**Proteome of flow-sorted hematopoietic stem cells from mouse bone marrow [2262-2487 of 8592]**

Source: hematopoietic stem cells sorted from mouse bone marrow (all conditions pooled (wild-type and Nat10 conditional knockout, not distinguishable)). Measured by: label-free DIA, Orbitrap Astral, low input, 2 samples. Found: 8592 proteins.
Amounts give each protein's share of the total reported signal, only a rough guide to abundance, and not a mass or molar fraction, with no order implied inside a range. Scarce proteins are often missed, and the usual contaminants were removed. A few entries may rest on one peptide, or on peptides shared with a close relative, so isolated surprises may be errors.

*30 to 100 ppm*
- Putative protein-lysine deacylase ABHD14B (Abhd14b)
- Phosphatidylserine lipase ABHD16A (Abhd16a)
- Acyl-CoA dehydrogenase family member 11 (Acad11)
- N-acyl-aromatic-L-amino acid amidohydrolase (carboxylate-forming) (Acy3)
- Aldehyde dehydrogenase family 16 member A1 (Aldh16a1)
- Anaphase-promoting complex subunit 4 (Anapc4)
- Annexin A3 (Anxa3)
- Annexin A9 (Anxa9)
- AP-1 complex subunit mu-1 (Ap1m1)
- Apolipoprotein A-IV (Apoa4)
- DCC-interacting protein 13-alpha (Appl1)
- Rho GTPase-activating protein 25 (Arhgap25)
- E3 ubiquitin-protein ligase ARIH1 (Arih1)
- ADP-ribosylation factor-like protein 2 (Arl2)
- Isoaspartyl peptidase/L-asparaginase (Asrgl1)
- Plasma membrane calcium-transporting ATPase 4 (Atp2b4)
- V-type proton ATPase 116 kDa subunit a 2 (Atp6v0a2)
- Ataxin-7-like protein 3B (Atxn7l3b)
- Lipid droplet-regulating VLDL assembly factor AUP1 (Aup1)
- BRISC and BRCA1-A complex member 1 (Babam1)
- BAG family molecular chaperone regulator 2 (Bag2)
- Golgi-resident adenosine 3',5'-bisphosphate 3'-phosphatase (Bpnt2)
- Bromodomain-containing protein 3 (Brd3)
- Bromodomain-containing protein 7 (Brd7)
- Tyrosine-protein kinase BTK (Btk)
- Histone-arginine methyltransferase CARM1 (Carm1)
- Coiled-coil and C2 domain-containing protein 1B (Cc2d1b)
- Copper chaperone for superoxide dismutase (Ccs)
- CD2 antigen cytoplasmic tail-binding protein 2 (Cd2bp2)
- Cell division cycle protein 16 homolog (Cdc16)
- Borealin (Cdca8)
- Cyclin-dependent kinase 2 (Cdk2)
- CDK5 regulatory subunit-associated protein 3 (Cdk5rap3)
- Phosphatidate cytidylyltransferase 2 (Cds2)
- Citron Rho-interacting kinase (Cit)
- Polyribonucleotide 5'-hydroxyl-kinase Clp1 (Clp1)
- ATP-dependent Clp protease proteolytic subunit, mitochondrial (Clpp)
- Clustered mitochondria protein homolog (Cluh)
- Collagen alpha-1(VI) chain (Col6a1)
- COP9 signalosome complex subunit 5 (Cops5)
- Coronin-1B (Coro1b)
- Cytochrome c oxidase subunit 7A2-like, mitochondrial (Cox7a2l)
- Cyclic AMP-responsive element-binding protein 1 (Creb1)
- Quinone oxidoreductase (Cryz)
- CTD small phosphatase-like protein 2 (Ctdspl2)
- Procathepsin L (Ctsl)
- Cullin-2 (Cul2)
- Cullin-3 (Cul3)
- Homeobox protein cut-like 1 (Cux1)
- Cytohesin-3 (Cyth3)
- Dual adapter for phosphotyrosine and 3-phosphotyrosine and 3-phosphoinositide (Dapp1)
- Dynactin subunit 3 (Dctn3)
- Probable ATP-dependent RNA helicase DDX41 (Ddx41)
- Differentially expressed in FDCP 6 (Def6)
- Dihydroorotate dehydrogenase (quinone), mitochondrial (Dhodh)
- Death-inducer obliterator 1 (Dido1)
- DnaJ homolog subfamily B member 4 (Dnajb4)
- Mitochondrial import inner membrane translocase subunit TIM14 (Dnajc19)
- DnaJ homolog subfamily C member 7 (Dnajc7)
- Protein Dr1 (Dr1)
- Dual specificity protein phosphatase 23 (Dusp23)
- Cytoplasmic dynein 1 light intermediate chain 1 (Dync1li1)
- Dysferlin (Dysf)
- Ethylmalonyl-CoA decarboxylase (Echdc1)
- Evolutionarily conserved signaling intermediate in Toll pathway, mitochondrial (Ecsit)
- EH domain-containing protein 2 (Ehd2)
- Histone-lysine N-methyltransferase EHMT1 (Ehmt1)
- Eukaryotic translation initiation factor 1A (Eif1a)
- Translation initiation factor eIF2B subunit delta (Eif2b4)
- Elongator complex protein 2 (Elp2)
- Persulfide dioxygenase ETHE1, mitochondrial (Ethe1)
- Exocyst complex component 8 (Exoc8)
- Exosome complex exonuclease RRP42 (Exosc7)
- Protein FAM76B (Fam76b)
- Phospholemman (Fxyd1)
- FYN-binding protein 1 (Fyb1)
- Ras GTPase-activating protein-binding protein 2 (G3bp2)
- Glycerol kinase (Gk)
- Guanine nucleotide-binding protein G(z) subunit alpha (Gnaz)
- Guanine nucleotide-binding protein subunit beta-4 (Gnb4)
- Golgin subfamily A member 3 (Golga3)
- Aspartate aminotransferase, mitochondrial (Got2)
- Glutathione S-transferase Mu 5 (Gstm5)
- General transcription factor IIF subunit 2 (Gtf2f2)
- Hepatoma-derived growth factor-related protein 3 (Hdgfl3)
- 3-hydroxyisobutyrate dehydrogenase, mitochondrial (Hibadh)
- Huntingtin-interacting protein 1 (Hip1)
- Inactive hydroxysteroid dehydrogenase-like protein 1 (Hsdl1)
- Heat shock 70 kDa protein 14 (Hspa14)
- Hsp70-binding protein 1 (Hspbp1)
- Integrator complex subunit 9 (Ints9)
- Interferon regulatory factor 2-binding protein 2 (Irf2bp2)
- Iron-sulfur cluster assembly enzyme ISCU (Iscu)
- Pre-mRNA-splicing factor ISY1 homolog (Isy1)
- Jupiter microtubule associated homolog 1 (Jpt1)
- 3-ketodihydrosphingosine reductase (Kdsr)
- Kelch-like ECH-associated protein 1 (Keap1)
- KH domain-containing, RNA-binding, signal transduction-associated protein 3 (Khdrbs3)
- Kinesin-like protein KIFC1 (Kifc1)
- L-2-hydroxyglutarate dehydrogenase, mitochondrial (L2hgdh)
- Laminin subunit beta-1 (Lamb1)
- Laminin subunit gamma-1 (Lamc1)
- Lysosomal acid lipase/cholesteryl ester hydrolase (Lipa)
- Leucine-rich repeat-containing protein 40 (Lrrc40)
- Leucine-rich repeat flightless-interacting protein 1 (Lrrfip1)
- ADP-ribose glycohydrolase MACROD1 (Macrod1)
- Endoplasmic reticulum mannosyl-oligosaccharide 1,2-alpha-mannosidase (Man1b1)
- MAP kinase-activated protein kinase 2 (Mapkapk2)
- Microtubule-associated protein RP/EB family member 3 (Mapre3)
- Mediator of RNA polymerase II transcription subunit 21 (Med21)
- N(6)-adenosine-methyltransferase catalytic subunit METTL3 (Mettl3)
- Melanoma inhibitory activity protein 2 (Mia2)
- MOB-like protein phocein (Mob4)
- MORN repeat-containing protein 3 (Morn3)
- Putative helicase MOV-10 (Mov10)
- Large ribosomal subunit protein uL1m (Mrpl1)
- Large ribosomal subunit protein uL18m (Mrpl18)
- Large ribosomal subunit protein bL28m (Mrpl28)
- Large ribosomal subunit protein mL44 (Mrpl44)
- Large ribosomal subunit protein mL50 (Mrpl50)
- Small ribosomal subunit protein mS22 (Mrps22)
- Small ribosomal subunit protein uS5m (Mrps5)
- Metastasis-associated protein MTA3 (Mta3)
- Translation initiation factor IF-2, mitochondrial (Mtif2)
- Metaxin-2 (Mtx2)
- Nuclear cap-binding protein subunit 2 (Ncbp2)
- SH2/SH3 adapter protein Nck1 (Nck1)
- Nuclear receptor corepressor 1 (Ncor1)
- Nestin (Nes)
- NLR family member X1 (Nlrx1)
- Nucleolar protein 6 (Nol6)
- COUP transcription factor 2 (Nr2f2)
- Nuclear respiratory factor 1 (Nrf1)
- Cytosolic 5'-nucleotidase 3A (Nt5c3a)
- ORM1-like protein 3 (Ormdl3)
- Protein-arginine deiminase type-2 (Padi2)
- Protein-arginine deiminase type-4 (Padi4)
- Platelet-activating factor acetylhydrolase IB subunit beta (Pafah1b1)
- Beta-parvin (Parvb)
- Protein-L-isoaspartate(D-aspartate) O-methyltransferase (Pcmt1)
- Pyruvate dehydrogenase protein X component, mitochondrial (Pdhx)
- PDZ and LIM domain protein 5 (Pdlim5)
- Pyridoxal-dependent decarboxylase domain-containing protein 1 (Pdxdc1)
- Platelet endothelial cell adhesion molecule (Pecam1)
- ATP-dependent 6-phosphofructokinase, platelet type (Pfkp)
- PH-interacting protein (Phip)
- Peptidyl-prolyl cis-trans isomerase NIMA-interacting 4 (Pin4)
- Serine/threonine-protein kinase N1 (Pkn1)
- Cytosolic phospholipase A2 (Pla2g4a)
- Phosphomannomutase 1 (Pmm1)
- Phosphomannomutase 2 (Pmm2)
- Mitochondrial-processing peptidase subunit beta (Pmpcb)
- Pogo transposable element with ZNF domain (Pogz)
- DNA-directed RNA polymerase I subunit RPA49 (Polr1e)
- Peptidyl-prolyl cis-trans isomerase H (Ppih)
- Peptidyl-prolyl cis-trans isomerase-like 1 (Ppil1)
- Phostensin (Ppp1r18)
- Serine/threonine-protein phosphatase 4 regulatory subunit 2 (Ppp4r2)
- Serine/threonine-protein phosphatase 6 regulatory subunit 1 (Ppp6r1)
- Protein kinase C delta type (Prkcd)
- Proline dehydrogenase 1, mitochondrial (Prodh)
- Protein PRRC2A (Prrc2a)
- Prosaposin (Psap)
- Proteasome subunit alpha type-7 (Psma7)
- Prostaglandin E synthase 3 (Ptges3)
- Inactive tyrosine-protein kinase 7 (Ptk7)
- Tyrosine-protein phosphatase non-receptor type 12 (Ptpn12)
- Receptor-type tyrosine-protein phosphatase eta (Ptprj)
- Periodic tryptophan protein 1 homolog (Pwp1)
- Rab3 GTPase-activating protein non-catalytic subunit (Rab3gap2)
- Rab GTPase-binding effector protein 2 (Rabep2)
- Histone-binding protein RBBP4 (Rbbp4)
- RanBP-type and C3HC4-type zinc finger-containing protein 1 (Rbck1)
- RNA-binding protein 27 (Rbm27)
- RNA-binding protein 4 (Rbm4/Rbm4b)
- Transcription factor p65 (Rela)
- Raftlin (Rftn1)
- Rho-related GTP-binding protein RhoG (Rhog)
- Mitochondrial Rho GTPase 2 (Rhot2)
- Rho-associated protein kinase 2 (Rock2)
- Ribosomal protein eL22-like 1 (Rpl22l1)
- RNA 3'-terminal phosphate cyclase (RtcA)
- Runt-related transcription factor 1 (Runx1)
- Runt-related transcription factor 2 (Runx2)
- SEC23-interacting protein (Sec23ip)
- Protein sel-1 homolog 1 (Sel1l)
- Septin-8 (Septin8)
- Serine hydrolase-like protein (Serhl)
- Endophilin-B1 (Sh3glb1)
- Src kinase-associated phosphoprotein 2 (Skap2)
- Urea transporter 1 (Slc14a1)
- Long-chain fatty acid transport protein 4 (Slc27a4)
- Solute carrier family 38 member 10 (Slc38a10)
- Essential MCU regulator, mitochondrial (Smdt1)
- U2 small nuclear ribonucleoprotein B'' (Snrpb2)
- Sterol O-acyltransferase 1 (Soat1)
- Sorbin and SH3 domain-containing protein 2 (Sorbs2)
- Vinexin (Sorbs3)
- Mitochondrial inner membrane m-AAA protease component paraplegin (Spg7)
- Serine palmitoyltransferase 2 (Sptlc2)
- Metalloreductase STEAP4 (Steap4)
- Serine/threonine-protein kinase 10 (Stk10)
- Serine/threonine-protein kinase 38 (Stk38)
- Striatin-4 (Strn4)
- Syntaxin-binding protein 1 (Stxbp1)
- Polycomb protein Suz12 (Suz12)
- Pre-mRNA-splicing factor SYF2 (Syf2)
- Symplekin (Sympk)
- Synaptojanin-2-binding protein (Synj2bp)
- Phosphatidate cytidylyltransferase, mitochondrial (Tamm41)
- Serine/threonine-protein kinase TAO3 (Taok3)
- Thymocyte nuclear protein 1 (Thyn1)
- Mitochondrial import inner membrane translocase subunit Tim29 (Timm29)
- Tight junction protein 2 (Tjp2)
- Transmembrane 9 superfamily member 1 (Tm9sf1)
- Transportin-3 (Tnpo3)
- Tensin-3 (Tns3)
- Thiosulfate sulfurtransferase (Tst)
- Tetratricopeptide repeat protein 1 (Ttc1)
- Ubiquitin-protein ligase E3A (Ube3a)
- UTP--glucose-1-phosphate uridylyltransferase (Ugp2)
- U3 small nucleolar RNA-associated protein 6 homolog (Utp6)
- Vacuolar protein sorting-associated protein 26B (Vps26b)
- Zinc finger CCCH domain-containing protein 11A (Zc3h11a)
- Zinc finger protein 318 (Znf318)
- Zinc finger protein 593 (Znf593)